**Plasmodium falciparum PF3D7_0804600 (tRNA pseudouridine synthase, putative)**

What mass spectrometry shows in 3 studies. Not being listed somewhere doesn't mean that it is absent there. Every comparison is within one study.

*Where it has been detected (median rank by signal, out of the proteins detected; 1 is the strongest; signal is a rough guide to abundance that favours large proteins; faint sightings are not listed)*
asexual blood stage (Plasmodium falciparum with Homo sapiens) | rank 2300 of 5900 (1 study)
cultured cells | rank 1800 of 3800 (2 studies, 1600 to 2000)
gametocytes | rank 2600 of 4300 (1 study)